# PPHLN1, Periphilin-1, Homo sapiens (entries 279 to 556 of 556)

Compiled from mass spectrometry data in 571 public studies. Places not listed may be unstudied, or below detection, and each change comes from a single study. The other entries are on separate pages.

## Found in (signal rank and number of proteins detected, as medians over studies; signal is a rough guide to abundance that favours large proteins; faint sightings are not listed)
midbrain organoids  rank 3400 of 6300 (1 study)
T cells  rank 2800 of 4200 (2 studies, 2000 to 3600)
endothelial colony forming cells  rank 3900 of 8300 (1 study)
NCI-H292 cells  rank 3300 of 6000 (1 study)
liver endothelial cells  rank 4000 of 8400 (1 study)
iPSC-derived neurons  rank 3300 of 5700 (4 studies, 2400 to 5600)
OKF6/TERT1 cells  rank 2800 of 4100 (1 study)
low-grade serous ovarian carcinoma cell lines  rank 3200 of 5500 (1 study)
cerebral organoids  rank 3400 of 6100 (5 studies, 2100 to 4100)
ovarian carcinoma  rank 2900 of 4400 (1 study)
fibroblasts  rank 3700 of 7300 (3 studies, 3500 to 3900)
HUVEC-CS cells  rank 3400 of 5900 (1 study)
pluripotent stem cell-derived neurons  rank 2800 of 4100 (1 study)
OE33 cells  rank 3200 of 5500 (1 study)
osteoblasts  rank 3700 of 7100 (1 study)
JJN-3 cells  rank 4000 of 8400 (1 study)
Huh7 cells (Homo sapiens with MERS coronavirus)  rank 3600 of 6900 (1 study)
mesangial cells  rank 3600 of 6800 (1 study)
lung endothelial cells  rank 4100 of 8500 (1 study)
Kasumi-1 cells  rank 2900 of 4200 (3 studies, 1100 to 3000)
valve interstitial cells  rank 3900 of 7600 (1 study)
CD34+ bone marrow cells  rank 2900 of 4100 (1 study)
Calu-3 cells (Homo sapiens with Severe acute respiratory syndrome coronavirus 2)  rank 3800 of 7400 (3 studies, 2100 to 3900)
HMy2.C1R cells  rank 3900 of 7700 (1 study)
Flp-In T-REx 293 cells  rank 4100 of 8300 (1 study)
iPSC-derived cardiac cells  rank 3700 of 6800 (1 study)
iPSC-derived microglia  rank 3600 of 6500 (1 study)
HL-60 cells  rank 3400 of 5800 (2 studies, 3200 to 3700)
HFFF-TERT fibroblasts (Homo sapiens with human cytomegalovirus)  rank 3400 of 5800 (1 study)
CD8+ CAR-T cells  rank 3600 of 6400 (1 study)
D283 Med cells  rank 4400 of 9600 (1 study)
PC-3 cells  rank 3800 of 6900 (5 studies, 1900 to 4200)
LNCaP cells  rank 3800 of 6700 (3 studies, 3700 to 4500)
AML blasts  rank 3500 of 5800 (2 studies, 3000 to 4000)
TEX cells  rank 3800 of 6800 (1 study)
143B cells  rank 3100 of 4500 (1 study)
K029A cells  rank 3700 of 6600 (1 study)
EA.hy926 cells  rank 4100 of 7900 (2 studies, 3500 to 4600)
HFFF2 cells (Homo sapiens with Human betaherpesvirus 5)  rank 3800 of 6800 (1 study)
U-87 MG cells  rank 4100 of 7900 (2 studies, 3700 to 4500)
telencephalic organoids  rank 3600 of 5900 (1 study)
AGS cells  rank 3400 of 5300 (3 studies, 3300 to 4000)
MEL202 R625G-DEG cells  rank 4200 of 7900 (1 study)
cortical organoids  rank 3300 of 4900 (1 study)
esophagus  rank 3600 of 6000 (1 study)
blood outgrowth endothelial cells  rank 4300 of 8300 (1 study)
Flp-In 293 cells  rank 4100 of 7700 (1 study)
dermal fibroblasts  rank 4000 of 7200 (2 studies, 3700 to 4300)
NCI-H1568 cells  rank 4000 of 7200 (1 study)
LM3 cells  rank 3500 of 5300 (1 study)
Burkitt lymphoma tumor  rank 3300 of 4900 (1 study)
PNT1A cells  rank 3500 of 5300 (1 study)
retinal pigment epithelium  rank 4000 of 7100 (1 study)
HFFF-TERT fibroblasts (Homo sapiens with Human betaherpesvirus 5)  rank 4200 of 7800 (1 study)
ovarian tumor  rank 4300 of 8100 (2 studies, 3900 to 4800)
GAMG cells  rank 4000 of 7000 (2 studies, 3600 to 4500)
HFFF2 cells  rank 4000 of 6700 (1 study)
SW1463 cells  rank 4500 of 8600 (1 study)
head and neck squamous cell carcinoma tumor  rank 4700 of 9200 (1 study)
SU.86.86 cells  rank 4400 of 7900 (1 study)
SW1990 cells  rank 4100 of 7000 (1 study)
NCI-H2030 cells  rank 3700 of 5600 (2 studies, 3300 to 4100)
LS174T cells  rank 3800 of 6000 (1 study)
OVCAR-8 cells  rank 3900 of 6300 (2 studies, 3800 to 4100)
IGROV1 cells  rank 3600 of 5200 (1 study)
cardiac endothelial cells  rank 4600 of 8400 (1 study)
A549-hACE2 cells  rank 4100 of 6700 (1 study)
2-cell embryo  rank 3900 of 6100 (1 study)
AMO-1 cells  rank 3700 of 5300 (1 study)
A549-hACE2 cells (Homo sapiens with Severe acute respiratory syndrome coronavirus 2)  rank 4200 of 6700 (1 study)
HEK293 Flp-In cells  rank 4700 of 8400 (1 study)
MFM223 and MDA-MB-231 cells  rank 4200 of 6900 (1 study)
microglia  rank 4300 of 7200 (1 study)
medulloblastoma  rank 4500 of 7700 (2 studies, 3900 to 5000)
cancer-associated fibroblasts  rank 4200 of 6700 (2 studies, 3600 to 4800)
cultured cancer cells  rank 4700 of 8300 (1 study)
iPSC-derived macrophages  rank 4900 of 9100 (1 study)
SK-MEL-2 cells  rank 4200 of 6600 (1 study)
fibroblasts (Homo sapiens with human cytomegalovirus)  rank 4200 of 6600 (1 study)
cultured adipocytes  rank 4000 of 6000 (1 study)
A-498 cells  rank 4500 of 7400 (1 study)
TT cells  rank 4800 of 8100 (1 study)
brain  rank 4200 of 6300 (1 study)
MCF7 and T47D cells  rank 4600 of 7400 (1 study)
liver spheroids  rank 4100 of 5900 (1 study)
WM239A cells  rank 4500 of 7200 (1 study)
colorectal cancer organoids  rank 4400 of 6400 (1 study)
kidney tubulointerstitium  rank 4500 of 6800 (1 study)
H441 cells  rank 4800 of 7600 (1 study)
iPSC-derived astrocytes (Homo sapiens with JC polyomavirus)  rank 4900 of 7600 (1 study)
medulloblastoma tumor  rank 5100 of 8300 (1 study)
iPSC-derived endothelial cells  rank 4700 of 6700 (1 study)
COR-L24 cells  rank 5300 of 8500 (1 study)
liver sinusoidal endothelial cells  rank 4700 of 6800 (1 study)
LM2 cells  rank 5000 of 7400 (1 study)
iPSC-derived dopaminergic neurons  rank 5500 of 8800 (1 study)
mammary xenograft tumor (Homo sapiens with Mus musculus)  rank 5700 of 8100 (1 study)

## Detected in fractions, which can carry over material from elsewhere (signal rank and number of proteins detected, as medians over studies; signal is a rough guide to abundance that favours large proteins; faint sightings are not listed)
iPSC-derived motor neurons, synaptosomes  rank 360 of 3300 (1 study)
U2OS cells, chromatin  rank 500 of 3600 (2 studies, 420 to 580)
SU-DHL-5 cells, chromatin  rank 630 of 3400 (1 study)
Huh7 cells, nucleus  rank 800 of 4200 (1 study)
HL-60 cells, nucleus  rank 530 of 1900 (1 study)
HEK293T cells, microsomes  rank 1000 of 6400 (1 study)
HEK293F cells, nucleus  rank 900 of 5100 (1 study)
U2OS cells, nucleus  rank 730 of 3100 (1 study)
HEK293 cells, chromatin  rank 920 of 4500 (1 study)
foreskin fibroblasts, nucleus  rank 950 of 4500 (1 study)
KBM-7 cells, chromatin  rank 870 of 3200 (1 study)
HEK293 cells, Sarkosyl-soluble fraction  rank 980 of 3300 (1 study)
glioblastoma cells, mitochondria-associated membranes  rank 2000 of 7500 (1 study)

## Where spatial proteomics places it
nucleus  U2OS cells, NCI-H727 cells, Flp-In 293 cells, HEK293 cells, SGBS preadipocytes

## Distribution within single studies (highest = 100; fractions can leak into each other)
haematopoietic and lymphoid cancer cell lines 100, upper aerodigestive tract cancer cell lines 80, esophagus cancer cell lines 68, bone cancer cell lines 68, down to thyroid cancer cells 34
embryoid bodies 100, induced pluripotent stem cells 81, foreskin fibroblasts 56
KYSE-270 cells 100, SU.86.86 cells 56, TT cells 50, COR-L24 cells 39
induced pluripotent stem cells 100, iPSC-derived endothelial cells 17, HUVEC 7
Panc 10.05 cells 100, AsPC-1 cells 85, MIA PaCa-2 cells 67, PANC-1 cells 67, down to HPAC cells 38
fractions of neural stem cells: nucleus 100, whole 44, cytosol 21
fractions of HEK293T cells: microsomes 100, REEP5-positive ER membrane vesicles 55, whole 54
fractions of HEK293T cells: microsomes 100, SEC61b-positive ER membrane vesicles 41, whole 40

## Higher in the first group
SARS-CoV-2 infection vs mock — primary human brain astrocytes cultured from healthy cortical tissue — 1.4x (n=3)
HIV-1 and SARS-CoV-2 co-infection vs mock — primary human brain astrocytes cultured from healthy cortical tissue — 1.4x (n=3)
3D culture vs 2D culture — human C3A hepatocellular carcinoma cells — 2.2x (n=3)
neoplastic parenchyma vs histologically healthy acinar parenchyma — microdissected parenchymal regions of pancreas from pancreatic ductal adenocarcinoma patients — 4.1x (n=9)
AAV5 triple transfection (72 h) vs mock transfection — human FreeStyle 293-F (HEK293) suspension cells — 1.6x (n=3)
cPDS vs untreated — human HEK293T cells — 2.1x (n=5)
HCMV infection (72 h) vs mock, in ZAP knockout cells — human HFF-1 foreskin fibroblasts — 1.5x (n=4)
iPSC 201B7 vs parental dermal fibroblasts — human induced pluripotent stem cells 201B7 vs human dermal fibroblasts HDF1388 in culture — 2.6x (n=3)
day 7 of differentiation vs day 0 iPSCs — human Ff-I01 iPSCs differentiated into hepatocyte-like cells in 2D culture — 1.6x (n=3)
TGF-β1 (72 h) vs untreated — culture medium of human kidney PDGFRβ+ mesenchymal cells — 1.7x (n=3)
dexamethasone plus spironolactone 10 µM vs solvent control — human MM1.S multiple myeloma cells — 1.7x (n=4)

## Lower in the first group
PeS-9 (4 µM, 48 h) vs DMSO vehicle — human 22Rv1 prostate cancer cells — 2.2x (n=3)
SARS-CoV-2 infection (24 h) vs mock — human Calu-3 cells — 1.3x (n=3)
day 43 vs day 0 of differentiation — human cerebral organoids derived from stem cells — 1.4x (n=4)
day 70 vs day 0 of differentiation — human cerebral organoids derived from stem cells — 1.8x (n=4)
day 120 vs day 0 of differentiation — human cerebral organoids derived from stem cells — 1.8x (n=4)
cortical organoids (IDMA medium) vs undifferentiated iPSCs — 10-week cortical organoids differentiated from human induced pluripotent stem cells vs human induced pluripotent stem cells (UCLiOO017-A-1 line) — 4.9x (n=3)
orthochromatic stage vs polychromatophilic stage — FACS-sorted erythroid cells from in vitro differentiation of human CD34+ hematopoietic stem and progenitor cells — 1.8x (n=4)
doxycycline-induced EWSR1-FLI1 knockdown vs untreated — human EW-7 Ewing sarcoma cells with doxycycline-inducible EWSR1-FLI1 shRNA — 1.5x (n=3)
5 µM FRB44 vs untreated — patient-derived GNS166 glioma stem cells cultured as adherent neural stem cell cultures — 1.6x (n=4)
5 µM FRB56 vs untreated — patient-derived GNS166 glioma stem cells cultured as adherent neural stem cell cultures — 1.7x (n=4)
TGFB1 (10 ng/mL, 48 h) vs untreated — human HCCLM3 hepatocellular carcinoma cells — 1.6x (n=3)
Orf9b expression vs mock, in TOM70 knockdown cells — human HEK293 cells grown on glucose medium — quantified only in TOM70 KD mock (n=4)
Ngn2-induced neurons (18 days) vs hiPSCs — human hiPSC-derived Ngn2-induced neurons vs human hiPSCs — 3.9x (n=2)
day 1 vs day 0 of neuronal differentiation — H9 human embryonic stem cells differentiating into induced neurons by NGN2 induction — 1.7x (n=2)
day 2 vs day 0 of neuronal differentiation — H9 human embryonic stem cells differentiating into induced neurons by NGN2 induction — 1.8x (n=2)
day 4 vs day 0 of neuronal differentiation — H9 human embryonic stem cells differentiating into induced neurons by NGN2 induction — 2x (n=2)
day 6 vs day 0 of neuronal differentiation — H9 human embryonic stem cells differentiating into induced neurons by NGN2 induction — 2.1x (n=2); this study has 3 more such comparisons
day 7 of neuronal induction vs undifferentiated iPSCs — human iPSC-derived cells carrying doxycycline-inducible NGN2, cultured feeder-free — 1.9x (n=3)
day 14 of neuronal induction vs undifferentiated iPSCs — human iPSC-derived cells carrying doxycycline-inducible NGN2, cultured feeder-free — 2.3x (n=3)
day 60 vs day 5 of maturation, cTnC D65A mutant — human iPSC-derived cardiomyocytes — 6.8x (n=3)
iPSC-derived endothelial cells (day 21) vs undifferentiated iPSCs — human iPSC-derived endothelial cells vs human induced pluripotent stem cells — 5.7x (n=3)
day 17 of differentiation vs day 0 — human induced pluripotent stem cells differentiated into keratinocytes in culture — 1.7x (n=5)
day 21 of differentiation vs day 0 iPSCs — human Ff-I01 iPSCs differentiated into hepatocyte-like cells in 2D culture — 1.4x (n=3)
heat shock (0 h recovery) vs mock shock — NP-40-soluble proteins of human K562 cells — 1.4x (n=3)
day 34 vs day 22 of differentiation — kidney organoids differentiated from human induced pluripotent stem cells — 1.5x (n=3)
differentiation day 4 (96 h) vs proliferating myoblasts (day -1) — immortalized human KM155C25 skeletal muscle satellite cells — 1.4x (n=3)
LNCaP prostate cancer cells vs benign RWPE-1 cells, both in MEM — human LNCaP prostate cancer cells vs human RWPE-1 benign prostate epithelial cells — 1.6x (n=3)
10 nM R1881 vs ethanol vehicle — human LNCaP cells grown in charcoal-stripped serum medium — 1.6x (n=3)
palbociclib (7 days) vs DMSO, in serum-containing medium — human MDA-MB-231 breast cancer cells — 1.5x (n=2)
palbociclib (7 days) vs DMSO, serum-free medium for the last 24 h — human MDA-MB-231 breast cancer cells — 1.4x (n=3)
hypoxia (1% O2, 24 h) vs normoxia (20% O2, 24 h) — primary proximal tubular epithelial cells cultured from human kidney — 1.3x (n=3)
day 8 vs day 0 of neuronal induction, 2D culture — human ReNcell neural stem cells differentiated into neurons — 1.7x (n=2)
day 18 vs day 0 of neuronal induction, 2D culture — human ReNcell neural stem cells differentiated into neurons — 1.8x (n=2)
day 8 vs day 0 of neuronal induction, 3D culture — human ReNcell neural stem cells differentiated into neurons — 1.5x (n=2)
day 18 vs day 0 of neuronal induction, 3D culture — human ReNcell neural stem cells differentiated into neurons — 1.9x (n=2)
palbociclib 6 days vs 2 days — human RPE1 cells arrested in G1 with palbociclib — 1.3x (n=3)
palbociclib alone (enlarged) vs palbociclib plus Torin1 for 6 days — human RPE1 cells arrested in G1 with palbociclib — 1.4x (n=3)
enlarged cells vs contact-inhibited cells, both in palbociclib for 6 days — human RPE1 cells arrested in G1 with palbociclib — 1.3x (n=3)
MPP8 knockout vs non-targeting control — human SK-N-BE2 neuroblastoma cells expressing Cas9 — 1.7x (n=3)
Semliki Forest virus infection vs mock — human THP-1 cells — 2.1x (n=4)
aging vs control — human WI-38 fibroblast cells — 2.3x

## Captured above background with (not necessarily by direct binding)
HA-SARS-CoV ORF9b pull-down vs control pull-down — anti-HA pull-downs from human A549 cells expressing HA-tagged viral proteins — 3.2x (n=4)
IL-12alpha co-IP vs empty vector, both UV-irradiated — co-immunoprecipitates from transfected human cells — 3.2x (n=3)
IL-23alpha co-IP vs empty vector, both UV-irradiated — co-immunoprecipitates from transfected human cells — 3.5x (n=3)
SpCas9-Flag pull-down vs negative control pull-down — anti-FLAG pull-downs from human DU145 cells — quantified only in SpCas9-Flag (n=3)
BirA*-ALKBH5 pull-down vs BirA* alone — streptavidin BioID pull-downs from human HEK293 T-REx Flp-In cells — 4.2x (n=3)
TurboID-PARP7 pull-down vs parental cells without TurboID — streptavidin pull-downs of biotinylated proteins from human HAP1 cells — 17x (n=3)
SRBD1-HA pull-down vs parental cells without HA tag — anti-HA pull-downs from formaldehyde-crosslinked human HAP1 cells — 2.1x (n=4)
UTP4-GFP pull-down vs control — anti-GFP pull-downs from human HCT116 cells — 4.6x (n=3)
EPOP L40A pull-down vs GFP alone — anti-FLAG pull-downs from human HEK293 cells stably expressing FLAG-HA-EPOP vs anti-FLAG pull-downs from human HEK293 cells stably expressing FLAG-HA-GFP — 2.5x (n=4)
YAP1 antibody IP in parental cells vs YAP1 antibody IP in YAP1 knockout cells — endogenous immunopurifications from human HEK293A cells — 2.9x (n=3)
anti-CCT3 IP vs mock IgG IP, nuclear fraction — pull-downs from the nuclear fraction of DSP-crosslinked human HEK293-F cells — quantified only in nucleus CCT3 (n=4)
N-terminal BirA-PAX3-FOXO1 proximity labelling vs BirA alone — streptavidin pull-downs of biotinylated proteins from human HEK293T cells — 3.9x (n=4)
C-terminal BirA-PAX3-FOXO1 proximity labelling vs BirA alone — streptavidin pull-downs of biotinylated proteins from human HEK293T cells — 3.2x (n=4)
organic solvent extraction followed by Ti4+-IMAC capture vs total cell lysate — human 293T cells — 23x (n=3)
organic solvent extraction of cross-linked nucleic acid-protein complexes vs total cell lysate — human 293T cells — 11x (n=3)
GFP-TRIB3 pull-down vs GFP alone — anti-GFP pull-downs from human HEK293T cells transiently expressing GFP-fusion proteins — 15x (n=3)
GFP-TRIB3 N-terminal deletion pull-down vs GFP alone — anti-GFP pull-downs from human HEK293T cells transiently expressing GFP-fusion proteins — 16x (n=3)
GFP-TRIB3 C-terminal deletion pull-down vs GFP alone — anti-GFP pull-downs from human HEK293T cells transiently expressing GFP-fusion proteins — 20x (n=3)
TurboID-FOXI1 pull-down vs TurboID alone — streptavidin pull-downs from human 293T cells expressing TurboID — 7.5x (n=3)
VPS72 antibody IP vs GFP antibody IP — native mononucleosome chromatin immunoprecipitates from human HEK293T cells — 4.5x (n=2)
HBc-HA pull-down vs empty vector control pull-down — anti-HA pull-downs from human HepG2-NTCP cells transfected with empty vector or HA-tagged hepatitis B virus core protein — quantified only in HBc-HA (n=3)
anti-G9a pull-down vs control IgG pull-down — immunoprecipitates from human induced pluripotent stem cells — quantified only in G9a IP (n=3, technical repeats)
anti-GATA4 pull-down from wild-type vs GATA4-knockout cells — anti-GATA4 pull-downs from nuclear extracts of human iPSC-derived cardiac progenitors — quantified only in wild type (n=3)
anti-ER pull-down vs rabbit IgG, both DMSO-treated — RIME pull-downs from human MCF7 cells — 3.2x (n=4)
anti-ER pull-down vs rabbit IgG, both Nutlin-treated — RIME pull-downs from human MCF7 cells — 2.4x (n=4)
SRSF7-GFP pull-down vs GFP alone, both with DMSO-free untreated cells — anti-GFP pull-downs from human MDA-MB-231 cells expressing SRSF7-GFP vs anti-GFP pull-downs from human MDA-MB-231 cells expressing GFP — 8.9x (n=4)
CXXC1 pull-down vs IgG control — anti-IgG, anti-CXXC1 and anti-SETD1 immunoprecipitations from human multiple myeloma cells — 20x (n=4)
EVI1 IP vs IgG IP, in 4x PLASS control cells — anti-EVI1 immunoprecipitates from nuclear lysates of human MUTZ3 cells vs IgG control immunoprecipitates from nuclear lysates of human MUTZ3 cells — quantified only in EVI1 IP PLASS (n=3)
EVI1 IP vs IgG IP, in 4x PLDLS cells — anti-EVI1 immunoprecipitates from nuclear lysates of human MUTZ3 cells vs IgG control immunoprecipitates from nuclear lysates of human MUTZ3 cells — quantified only in EVI1 IP PLDLS (n=3)
anti-BCOR pull-down vs rabbit IgG, DMSO-treated cells — RIME pull-downs from human OCI-Ly7 lymphoma cells — 38x (n=4)
anti-PCGF6 pull-down vs rabbit IgG, DMSO-treated cells — RIME pull-downs from human OCI-Ly7 lymphoma cells — 4.4x (n=4)
NS5 BioID vs negative control — BioID proximity-labelled proteins from human T-REx HEK293 cells — 6.4x (n=4)

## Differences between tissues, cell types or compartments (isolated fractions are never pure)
nucleus vs cytosol, resting cells — Homo sapiens CD4+ T cells — 25x higher (n=3)
isolated cerebral vessels vs bulk cortical tissue — cortical brain tissue of healthy adult humans — 6.5x higher (n=4)
nucleus vs cytoplasm in mock-infected cells — Homo sapiens cultured cells — 140x higher (n=4)
fibroblasts vs iPSCs — Homo sapiens — 1.4x lower (n=3)
foreskin fibroblasts vs HS980 embryonic stem cells — Homo sapiens — 1.5x lower (n=3)
nuclear vs cytoplasmic fraction, mock-infected — Homo sapiens foreskin fibroblasts — quantified only in Nucleus mock (n=3)
nuclear fraction vs cytoplasmic fraction — Homo sapiens HEK293F cells — quantified only in nucleus input (n=4)
microsomes vs cell lysate — human HEK293T cells expressing cleavable epitope-tagged REEP5 — 1.8x higher (n=3)
microsomes vs cell lysate — human HEK293T cells expressing cleavable epitope-tagged SEC61b — 2.4x higher (n=3)
HUVECs vs iPSCs — Homo sapiens — 9x lower (n=3)
nucleus vs whole cell input — human neural stem cells — 2.1x higher (n=4)
nucleus vs cytosol — human neural stem cells — 4.5x higher (n=4)
PC3 vs 22RV1 cells, both vehicle controls in full medium — Homo sapiens — 1.6x lower (n=2)
RKO cells vs iPSCs — Homo sapiens — 1.5x higher (n=3)
SCC-25 cells vs HSC-6 cells — Homo sapiens — 1.9x lower (n=3)

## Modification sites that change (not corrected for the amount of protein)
K199 acetylation (Q8NEY8): HDAC3 knockout with catalytically inactive HDAC3 vs wild type — human HAP1 cells — 1.4x higher (n=3)
K227 acetylation (Q8NEY8): HDAC3 knockout with catalytically inactive HDAC3 vs wild type — human HAP1 cells — 1.4x higher (n=3)
K235 acetylation (Q8NEY8): HDAC3 knockout with catalytically inactive HDAC3 vs wild type — human HAP1 cells — 2.2x higher (n=3)
K297 acetylation (Q8NEY8): HDAC3 knockout with catalytically inactive HDAC3 vs wild type — human HAP1 cells — 1.3x higher (n=3)
S110 phosphorylation (Q8NEY8): 10% serum (10 min) vs untreated — human BT-474 cells — 2.1x higher (n=4)
S110 phosphorylation (Q8NEY8): 10% serum (10 min) vs untreated — human cardiac myocytes (HCM) in culture — 6.2x higher (n=4)
S110 phosphorylation (Q8NEY8): 10% serum (10 min) vs untreated — human DLD-1 cells — 2.9x higher (n=4)
S110 phosphorylation (Q8NEY8): 10% serum (10 min) vs untreated — human HaCaT cells — 2.6x higher (n=4)
S110 phosphorylation (Q8NEY8): Salmonella infection (30 min) vs uninfected — human HCT116 cells — 2.5x higher (n=3)
S110 phosphorylation (Q8NEY8): Salmonella infection (2 h) vs uninfected — human HCT116 cells — 1.6x higher (n=3)
S110 phosphorylation (Q8NEY8): Salmonella infection for 2 h vs 30 min — human HCT116 cells — 1.5x lower (n=3)
S110 phosphorylation (Q8NEY8): glucagon vs vehicle — human hepatocellular carcinoma cells, phosphopeptide-enriched — 3.7x higher (n=4)
S110 phosphorylation (Q8NEY8): 10% serum (10 min) vs untreated — human MIA PaCa-2 cells — 1.8x higher (n=4)
S110 phosphorylation (Q8NEY8): 10% serum (10 min) vs untreated — human ML-1 cells — 2.3x higher (n=4)
S110 phosphorylation (Q8NEY8): cisplatin for 24 h vs untreated, V5 control cells — human OVCAR5 ovarian cancer cells — 2.6x lower (n=4)
S110 phosphorylation (Q8NEY8): cisplatin for 24 h vs untreated, V5-CT45 cells — human OVCAR5 ovarian cancer cells — 3.5x lower (n=4)
S121 phosphorylation (Q8NEY8): USP7 inhibitor (2 h) vs untreated — human retinal pigment epithelial cells — 1.5x lower (n=3)
S121 phosphorylation (Q8NEY8): USP7 inhibitor (4 h) vs untreated — human retinal pigment epithelial cells — 1.8x lower (n=2)
S121 phosphorylation (Q8NEY8): okadaic acid vs untreated — human retinal pigment epithelial cells — 1.5x lower (n=3)
S133 phosphorylation (Q8NEY8): USP7 inhibitor (2 h) vs untreated — human retinal pigment epithelial cells — 1.4x lower (n=3)
S133 phosphorylation (Q8NEY8): USP7 inhibitor (4 h) vs untreated — human retinal pigment epithelial cells — 1.5x lower (n=2)
S133 phosphorylation (Q8NEY8): lipid-tethered Siglec-9 glycopolypeptide vs vehicle, both with LPS for 5 min — CMAS knockout THP-1 macrophages stimulated with LPS — 1.4x lower (n=3)
S140 phosphorylation (Q8NEY8): MRTX1257 (24 h) vs DMSO — human SW837 colorectal cancer cells — 1.6x higher (n=4)
S143 phosphorylation (Q8NEY8): vvDD-IL2 vaccinia virus infection vs mock — human PANC-1 pancreatic carcinoma cells — 1.4x higher (n=4)
S147 phosphorylation (Q8NEY8): 4 days vs 0 min of differentiation — human pluripotent stem cells differentiating into cerebral organoids — 1.5x higher (n=4)
S147 phosphorylation (Q8NEY8): 8 days vs 0 min of differentiation — human pluripotent stem cells differentiating into cerebral organoids — 1.7x higher (n=4)
S151 phosphorylation (Q8NEY8): okadaic acid vs untreated — human retinal pigment epithelial cells — 1.6x higher (n=3)
S153 phosphorylation (Q8NEY8): vvDD-IL2 vaccinia virus infection vs mock — human PANC-1 pancreatic carcinoma cells — 1.9x higher (n=4)
S161 phosphorylation (Q8NEY8): Salmonella infection for 2 h vs 30 min — human HCT116 cells — 1.6x higher (n=3)
S161 phosphorylation (Q8NEY8): 10% serum (10 min) vs untreated — human HepG2 cells — 17x lower (n=4)
S163 phosphorylation (Q8NEY8): Salmonella infection for 2 h vs 30 min — human HCT116 cells — 1.8x higher (n=3)
S167 phosphorylation (Q8NEY8): DYRK1A(WT)-SFB overexpression vs parental — human RPE-1 retinal pigment epithelial cells — 1.9x lower (n=4)
S167 phosphorylation (Q8NEY8): kinase-dead DYRK1A(K188R)-SFB vs wild-type DYRK1A-SFB overexpression — human RPE-1 retinal pigment epithelial cells — 2x higher (n=4)
S172 phosphorylation (Q8NEY8): CT45 siRNA vs control siRNA, untreated — human 59M ovarian cancer cells — 2.1x lower (n=4)
S172 phosphorylation (Q8NEY8): 10% serum (10 min) vs untreated — human DLD-1 cells — 1.7x lower (n=4)
S172 phosphorylation (Q8NEY8): Salmonella infection (30 min) vs uninfected — human HCT116 cells — 1.6x lower (n=3)
S172 phosphorylation (Q8NEY8): Salmonella infection for 2 h vs 30 min — human HCT116 cells — 2.1x higher (n=3)
S172 phosphorylation (Q8NEY8): activation for 6 h vs unstimulated — human Jurkat T cells — 4.3x lower (n=3)
S172 phosphorylation (Q8NEY8): vvDD-IL2 vaccinia virus infection vs mock — human PANC-1 pancreatic carcinoma cells — 2.6x lower (n=4)
S197 phosphorylation (Q8NEY8): HBSS starvation (1 h) vs fed DMEM — human A549 cells — 4.3x higher (n=6)
S197 phosphorylation (Q8NEY8): rapamycin (1 h) vs untreated in DMEM — human A549 cells — 2.9x higher (n=6)
S197 phosphorylation (Q8NEY8): vvDD-IL2 vaccinia virus infection vs mock — human PANC-1 pancreatic carcinoma cells — 2x higher (n=4)
S197 phosphorylation (Q8NEY8): insulin (10 nM, 15 min) vs unstimulated — human SH-SY5Y neuroblastoma cells, serum-starved for 4 h — 2.4x lower (n=5)
S201 phosphorylation (Q8NEY8): hypoxia and glucose deprivation vs normoxia and glucose-replete — human 5637 bladder cancer cells — 1.6x higher (n=3)
S205 phosphorylation (Q8NEY8): MRTX1257 (24 h) vs DMSO — human NCI-H358 lung cancer cells — 1.4x lower (n=4)
S205 phosphorylation (Q8NEY8): USP7 inhibitor (2 h) vs untreated — human retinal pigment epithelial cells — 1.5x lower (n=3)
S205 phosphorylation (Q8NEY8): USP7 inhibitor (4 h) vs untreated — human retinal pigment epithelial cells — 1.8x lower (n=2)
S205 phosphorylation (Q8NEY8): okadaic acid vs untreated — human retinal pigment epithelial cells — 1.6x lower (n=3)
S205 phosphorylation (Q8NEY8): LB-100 (4 µM, 12 h) vs untreated — human SW-480 colorectal adenocarcinoma cells — 2.1x lower (n=4)
S208 phosphorylation (Q8NEY8): cisplatin for 24 h vs untreated, V5 control cells — human OVCAR5 ovarian cancer cells — 2.5x higher (n=4)
S208 phosphorylation (Q8NEY8): cisplatin for 24 h vs untreated, V5-CT45 cells — human OVCAR5 ovarian cancer cells — 2.5x higher (n=4)
S213 phosphorylation (Q8NEY8): 30 min anti-IgM stimulation vs unstimulated, both with DMSO solvent — human BL-2 Burkitt lymphoma cells — 1.4x lower (n=2)
S92 phosphorylation (Q8NEY8): CT45 siRNA vs control siRNA, untreated — human 59M ovarian cancer cells — 1.7x lower (n=4)
S92 phosphorylation (Q8NEY8): CT45 siRNA vs control siRNA, carboplatin — human 59M ovarian cancer cells — quantified only in siCtrl carboplatin (n=4)
S92 phosphorylation (Q8NEY8): 10% serum (10 min) vs untreated — human DLD-1 cells — 3.4x lower (n=4)
S92 phosphorylation (Q8NEY8): LB-100 (4 µM, 12 h) vs untreated — human SW-480 colorectal adenocarcinoma cells — 2x lower (n=4)
T200 phosphorylation (Q8NEY8): vvDD-IL2 vaccinia virus infection vs mock — human PANC-1 pancreatic carcinoma cells — 1.4x higher (n=4)
T200 phosphorylation (Q8NEY8): insulin (10 nM, 15 min) vs unstimulated — human SH-SY5Y neuroblastoma cells, serum-starved for 4 h — 2.4x lower (n=5)
T200 and/or S201 phosphorylation (Q8NEY8): 2 µM rosiglitazone vs solvent control — differentiated human SGBS adipocytes at day 12 — quantified only in solvent (n=4)
T200 and/or S201 phosphorylation (Q8NEY8): differentiated adipocytes (solvent) vs preadipocytes — differentiated human SGBS adipocytes at day 12 vs human SGBS preadipocytes — 2.1x higher (n=4)